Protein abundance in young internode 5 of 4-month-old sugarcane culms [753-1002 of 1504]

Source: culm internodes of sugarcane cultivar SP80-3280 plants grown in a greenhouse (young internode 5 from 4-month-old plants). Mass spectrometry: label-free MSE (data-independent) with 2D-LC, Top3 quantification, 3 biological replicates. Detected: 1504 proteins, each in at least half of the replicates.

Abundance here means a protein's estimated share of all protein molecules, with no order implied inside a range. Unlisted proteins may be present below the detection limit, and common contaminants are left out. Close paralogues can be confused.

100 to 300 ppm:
• SCACAD1035F09 – gpi anchored protein
• SCACLR1036C04 – pp2a regulatory subunit tap46
• SCACLR1128A01 – gtp binding protein
• SCACLR2014A07 – threonyl trna synthetase
• SCACLR2014H03 – vamp protein sec22
• SCAGFL1087C05 – elongation factor tu
• SCAGLR1043H01 – porphobilinogen deaminase
• SCAGLR2018H07 – leucine rich repeat family expressed
• SCBFFL5074C09 – alpha glucan protein synthase 1
• SCBFLR1026G11 – fatty acid biosynthesis1
• SCBFLR1046E10 – xyloglucan endotransglycosylase
• SCBFLR1083D11 – seryl trna synthetase
• SCBFLR1083G01 – ac034258 17 thiolase
• SCBFRZ2016E05 – zinc finger transcription factor zfp30
• SCBFRZ2016H11 – ribophorin ii precursor
• SCBFRZ2017D03 – tonneau expressed
• SCBFRZ2018A07 – nonclathrin coat protein zeta2 cop
• SCBGLR1002H03 – prefoldin subunit 3
• SCBGLR1003B07 – gtp binding protein sar1a
• SCBGLR1023G09 – 60s ribosomal protein l27
• SCBGLR1082E09 – ras related protein ric2
• SCBGLR1098H01 – arogenate dehydrogenase isoform 2
• SCBGLR1113C09 – g1 like3 protein
• SCBGLR1117A10 – atp dependent clp protease atp binding subunit clpa expressed
• SCBGLR1117C04 – aspartyl trna synthetase
• SCBGST3105A06 – sedoheptulose chloroplastic like
• SCBGST3106E01 – xyloglucan endotransglucosylase hydrolase protein 23 precursor
• SCCCAM1001C03 – biotin synthase
• SCCCCL3001C09.b – kda class ii heat shock
• SCCCCL3003D11.b – hypothetical protein SORBIDRAFT 10g008050 Sorghum bicolor
• SCCCCL3003G05.b – 60s ribosomal protein l13 2
• SCCCCL3004H04.b – carbonyl reductase 1
• SCCCCL3080D07 – 40s ribosomal protein s20
• SCCCCL3120G06 – hypothetical protein SORBIDRAFT 01g011720 Sorghum bicolor
• SCCCCL3120H02 – uncharacterized conserved expressed
• SCCCCL4003G01 – serine threonine kinase receptor associated protein
• SCCCCL4005C02 – eukaryotic translation initiation factor 2 gamma subunit
• SCCCCL4006D02 – dag protein
• SCCCCL4006E08 – chorismate mutase
• SCCCCL4006G12 – ubiquitin family protein
• SCCCCL4007E12 – udp glucuronic acid decarboxylase
• SCCCCL4011F03 – cycloartenol c 24 methyltransferase 1
• SCCCCL4011F04 – uncharacterized protein LOC100279373 Zea mays
• SCCCCL4011G09 – 14 3 3 like protein a
• SCCCCL4012E07 – s glutathione dehydrogenase class iii alcohol dehydrogenase
• SCCCCL4017C01 – syh orysj ame full histidine trna ligase ame full histidyl trna synthetase short
• SCCCCL6001D02 – ubiquitin carboxyl terminal hydrolase 12 like
• SCCCCL7C03F06 – isocitrate dehydrogenase
• SCCCFL3003H06 – isochorismate synthase 1
• SCCCFL4092E06 – pyrophosphate fructose 6 phosphate 1 phosphotransferase beta subunit
• SCCCHR1002F08 – prolyl carboxypeptidase like protein precursor
• SCCCHR1002H03 – 6 phosphogluconate decarboxylating
• SCCCLB1003D03 – 60 ribosomal protein l14
• SCCCLB1004D05 – nadh cytochrome b5 reductase like protein
• SCCCLB1021A03 – hypothetical protein SORBIDRAFT 01g028010 Sorghum bicolor
• SCCCLB1021B10 – eukaryotic translation initiation factor
• SCCCLB1024C02 – exocyst complex component expressed
• SCCCLB1025B01 – plasminogen activator inhibitor 1 rna binding protein
• SCCCLR1001E03 – apx4 peroxisomal ascorbate peroxidase
• SCCCLR1001G08 – eukaryotic translation initiation factor 5 like
• SCCCLR1022E03 – ribosomal protein l35a
• SCCCLR1024E11 – superoxide dismutase 2
• SCCCLR1048F10 – like protein
• SCCCLR1066G06 – ribulose phosphate 3 epimerase
• SCCCLR1067C10 – nad dependent epimerase dehydratase
• SCCCLR1068B02 – bri1 kd interacting protein 103
• SCCCLR1069D01 – gtp binding protein yptm2
• SCCCLR1070A01 – eukaryotic translation initiation factor 4e 2
• SCCCLR1070E07 – karyopherin beta 3 variant
• SCCCLR1070F12 – calnexin precursor
• SCCCLR1072C08 – unknown Zea mays
• SCCCLR1072G10 – 60s ribosomal protein l30
• SCCCLR1076E03 – brassinosteroid biosynthesis like protein
• SCCCLR1077G10 – protein disulfide isomerase related protein
• SCCCLR1078C01 – rna binding protein
• SCCCLR1079B06 – cytosolic phosphoglycerate kinase 1
• SCCCLR1080G12 – pre mrna splicing factor 19
• SCCCLR1C01B04 – adp ribosylation factor like protein 8a
• SCCCLR1C01D07 – inorganic pyrophosphatase
• SCCCLR1C01F03 – translational inhibitor protein
• SCCCLR1C01G05 – heterogeneous nuclear ribonucleoprotein a3
• SCCCLR1C02E11 – tetratricopeptide repeat domain 4
• SCCCLR1C02H11 – adp ribosylation factor
• SCCCLR1C05H04 – 60s ribosomal protein l36 2
• SCCCLR1C06B07 – chorismate synthase 2
• SCCCLR1C06D07 – aldehyde dehydrogenase family 2 member c4 like
• SCCCLR1C07F01 – act domain containing protein
• SCCCLR1C07G02 – ras related protein rab 6a
• SCCCLR1C07G09 – apospory associated protein c
• SCCCLR2001B02 – carbamoyl phosphate synthase small chain
• SCCCLR2001B09 – hypothetical protein SORBIDRAFT 03g046030 Sorghum bicolor
• SCCCLR2001G08 – gtp binding protein rab7a
• SCCCLR2C01C12 – protein phosphatase 2c isoform epsilon
• SCCCLR2C01H05 – eukaryotic translation initiation factor 1a
• SCCCLR2C02H08 – hypothetical protein SORBIDRAFT 03g025500 Sorghum bicolor
• SCCCRT1001E01 – af271894 1 lipoxygenase
• SCCCRT1002F07 – pma1 orysj ame full plasma membrane atpase ame full proton pump
• SCCCRT2001E12 – ubiquitin carboxyl terminal hydrolase 12 like
• SCCCRZ1001B12 – rhamnose biosynthetic enzyme expressed
• SCCCRZ1001E11 – ankyrin repeat domain containing protein 2
• SCCCRZ1001F05 – transmembrane 9 superfamily protein member 2 precursor
• SCCCRZ1001F10 – peptidyl prolyl cis trans isomerase 1
• SCCCRZ1002F04 – hypersensitive induced response protein
• SCCCRZ1003D03 – aminoacylase 1 precursor
• SCCCRZ1003F06 – 3 isopropylmalate dehydratase large subunit
• SCCCRZ1C02F12 – annexin a4
• SCCCRZ2001A01 – chaperonin
• SCCCRZ2002C11 – cytosolic factor like protein
• SCCCRZ2002F11 – hypothetical protein SORBIDRAFT 01g040070 Sorghum bicolor
• SCCCRZ2002G06 – hypothetical protein SORBIDRAFT 03g036890 Sorghum bicolor
• SCCCRZ2003A07 – aminopeptidase m
• SCCCRZ2003B05 – enzyme of the cupin superfamily
• SCCCRZ2C01F05 – cinnamyl alcohol dehydrogenase 2
• SCCCRZ2C03F04 – protein l isoaspartate o methyltransferase like isoform 1
• SCCCST1002H09 – pi starvation induced protein
• SCCCST1007F10 – target of myb1 like
• SCCCST1C06G09 – glyoxylate reductase
• SCCCST3001H12 – aquaporin pip2 1
• SCEPAM1015B01 – tryptophanyl trna synthetase
• SCEPAM1015F07 – alpha glucan phosphorylase l isozyme
• SCEPAM1015F11 – n acetyl gamma glutamyl phosphate reductase
• SCEPAM2011G11 – cop9 signalosome complex subunit 5b
• SCEPFL3080C01 – er6 protein
• SCEPLB1041B08 – eukaryotic translation initiation factor 3 subunit 6 interacting protein
• SCEPLB1042F10 – high light protein
• SCEPRZ1008B12 – macronuclear development protein
• SCEPRZ1009A12 – calcium dependent protein isoform 2
• SCEPRZ1009D06 – unknown Zea mays
• SCEPRZ1010H10 – kinesin light chain
• SCEPRZ1011G11 – tip120 protein
• SCEPRZ3047C08 – charged multivesicular body protein 4b
• SCEQLB1066F11 – hypothetical protein SORBIDRAFT 04g028290 Sorghum bicolor
• SCEQLR1007G11 – ran gtpase activating protein
• SCEQLR1029D10 – acetyl coenzyme a carboxylase
• SCEQLR1050E07 – elongation factor 1 gamma 2
• SCEQLR1050F11 – hypothetical protein SORBIDRAFT 03g004340 Sorghum bicolor
• SCEQRT1029D09 – glucose 6 phosphate isomerase
• SCEQRT1030B12 – phenylalanyl trna synthetase beta chain
• SCEQRT1030G05 – ribose phosphate pyrophosphokinase 4
• SCEQRT2095D03 – class iv family protein
• SCEQRZ3024B12 – microtubule associated protein
• SCEZAM2058E08 – receptor like protein kinase 1 like
• SCEZAM2059C08 – nhp2 like protein 1
• SCEZLB1005C03 – tankyrase 1
• SCEZLB1010G08 – 26s proteasome regulatory particle triple a atpase subunit6
• SCEZLB1012C10 – soluble inorganic pyrophosphatase
• SCEZLB1012D01 – bifunctional polymyxin resistance arna protein
• SCEZLR1031A07 – kda proline rich protein
• SCEZLR1052D02 – 26s proteasome non atpase regulatory subunit 11
• SCEZLR1052F07 – protein phosphatase 2a structural subunit
• SCEZRT2019G01 – gamma 2 tubulin
• SCEZRZ1012B07 – plasma membrane h atpase
• SCEZRZ1012G02 – hypothetical protein SORBIDRAFT 01g017010 Sorghum bicolor
• SCEZRZ1012H03 – hypothetical protein SORBIDRAFT 01g011580 Sorghum bicolor
• SCEZRZ1016G07 – iron deficiency candidate1
• SCEZRZ3088E05 – zinc binding dehydrogenase family expressed
• SCJFHR1031E10 – 50s ribosomal protein l12 1
• SCJFLR1013D03 – cop9 signalosome complex subunit 4
• SCJFLR1073D07 – annexin d3 like
• SCJFLR1074C10 – hypothetical protein SORBIDRAFT 06g014260 Sorghum bicolor
• SCJFRT1058F10 – ferredoxin nadp root isozyme
• SCJFRT2054E01 – 3 n debenzoyl 2 deoxytaxol n benzoyltransferase like
• SCJFRT2057C03 – aspartyl trna synthetase
• SCJFRZ1005C06 – auxin induced protein pcnt115 like isoform 1
• SCJFRZ1006H10 – threonine synthase
• SCJFRZ1007B07 – methyl binding domain protein mbd115
• SCJFRZ2005C12 – protein z
• SCJFRZ2007H09 – glutamate decarboxylase
• SCJFRZ2025G05 – chorismate mutase
• SCJFRZ2027A01 – coatomer subunit delta
• SCJFRZ2027H04 – ripening related protein
• SCJFRZ2028D05 – esterase d
• SCJFST1015H12 – mitochondrial import receptor subunit tom40
• SCJLLR1011B02 – hypothetical protein SORBIDRAFT 03g043970 Sorghum bicolor
• SCJLLR1011F11 – hypothetical protein SORBIDRAFT 10g004260 Sorghum bicolor
• SCJLLR1033A07 – hydroxyacylglutathione hydrolase
• SCJLLR1054A06 – 1 aminocyclopropane 1 carboxylate oxidase 1
• SCJLLR1054C04 – transcription factor apfi
• SCJLLR1101A05 – dcp1 like decapping family protein
• SCJLLR2013G10 – hypothetical protein SORBIDRAFT 01g033730 Sorghum bicolor
• SCJLRT1015H03 – gibberellin receptor gid1l2
• SCJLRT1015H07 – protein z
• SCJLRT1019H04 – aspartate aminotransferase
• SCJLRT1021E02 – mitochondrial nadh ubiquinone oxidoreductase 29 kda subunit
• SCJLRT1023A07 – pyruvate dehydrogenase e1 component subunit beta
• SCJLRT1023H02 – growth regulator
• SCJLRT2050C09 – caffeoyl o methyltransferase 1
• SCJLRT2050G12 – urate oxidase
• SCJLRT2052C03 – xylulose kinase
• SCJLRT3077C07 – sec1 family transport protein sly1 like
• SCJLRZ1021D03 – acetyl synthetase
• SCJLRZ1023F05 – methyl binding domain106
• SCJLRZ1027F05 – transducin wd 40 repeat
• SCJLST1022G06 – chlorophyll a b binding protein
• SCMCCL6050B01 – branched chain amino acid aminotransferase
• SCMCCL6053E09 – tryptophan synthase beta subunit
• SCMCSB1116D02 – phosphoenolpyruvate carboxylase
• SCMCST1051E11 – 40s ribosomal protein s10
• SCQGLR1019B10 – ac077693 3 eukaryotic initiation factor subunit
• SCQGLR1019F10 – choline phosphate cytidylyltransferase b
• SCQGLR1062F08 – clpc1 orysj ame full chaperone protein chloroplastic ame full atp dependent clp protease atp bindi
• SCQGLR1062G10 – c 1 tetrahydrofolate cytoplasmic
• SCQGLR2010E11 – probable l ascorbate peroxidase chloroplastic like
• SCQGLR2017D03 – chaperone protein dnaj 10
• SCQGLR2017F06 – nadph quinone oxidoreductase 1
• SCQGSB1083B11 – aspartic proteinase nepenthesin 1 precursor
• SCQSLR1018D04 – proteasome subunit alpha type 2
• SCQSLR1061C03 – small nuclear ribonucleoprotein e like
• SCQSRT1034D03 – loc100282597 precursor
• SCQSRT1036H06 – importin beta n terminal domain containing expressed
• SCQSRZ3037D06 – ferredoxin nadp leaf isozyme
• SCRFLR1012F09 – peptidyl prolyl cis trans isomerase cyp19 4 precursor
• SCRFLR1012G07 – heat shock
• SCRFLR1034F01 – eukaryotic translation initiation factor 3 subunit 4
• SCRFLR1055B04 – gtp binding protein
• SCRLCL6031B10 – nad dependent isocitrate dehydrogenase
• SCRLFL4029F06 – af527616 1nucleasome chromatin assembly factor d protein nfd101
• SCRLLR1038A10 – transaldolase 2
• SCRLLR1038D01 – uracil phosphoribosyltransferase
• SCRLLR1038E12 – atp phosphoribosyltransferase family expressed
• SCRLRZ3042B09 – aspartic proteinase nepenthesin 1 like
• SCRLSB1044G06
• SCRURT2010A08 – mitochondrial 2 oxoglutarate malate carrier protein
• SCRURT2010D12 – diaminopimelate epimerase
• SCSBFL1039G11 – pollen specific protein sf3
• SCSBLB1033F12 – ufm1 conjugating enzyme 1
• SCSBSB1052E09 – starch phosphorylase 2 precursor
• SCSFRT2070C07 – eukaryotic translation initiation factor 3 subunit 12
• SCSFSD2068G05 – hypothetical protein SORBIDRAFT 10g023460 Sorghum bicolor
• SCSFST3074H02 – 40s ribosomal protein s3a
• SCSGLR1045F04 – 3 isopropylmalate dehydrogenase 2
• SCSGLR1081B03 – reticulon 4 interacting protein 1
• SCUTLR1058A05 – protein transport protein sec24 like expressed
• SCUTLR2015A03 – peptidyl prolyl cis trans isomerase nima interacting 4
• SCUTLR2023F04 – atpase like protein
• SCUTRZ2022D05 – nedd8 conjugating enzyme ubc12 like
• SCUTST3087D11 – ubiquinol cytochrome c reductase iron sulfur subunit
• SCUTST3087G12 – cytochrome b5
• SCUTST3092C10 – ankyrin repeat domain protein expressed
• SCVPCL6038H06 – heterogeneous nuclear ribonucleoprotein a3 like protein 2
• SCVPCL6040B03 – unknow protein
• SCVPCL6042B11 – salt induced map kinase 1
• SCVPHR1093E09 – proliferating cell nuclear antigen
• SCVPLR1028C10 – ornithine carbamoyltransferase
• SCVPLR1028E03 – pci domain containing protein
• SCVPLR2012D11 – sucrose cleavage
• SCVPRT2074C10 – ubiquitin conjugating enzyme e2 7
• SCVPRT2079H06 – glucose 6 phosphate dehydrogenase
• SCVPRT2083C11 – hypothetical protein SORBIDRAFT 01g030340 Sorghum bicolor
• SCVPST1061C06 – sucrose synthase 5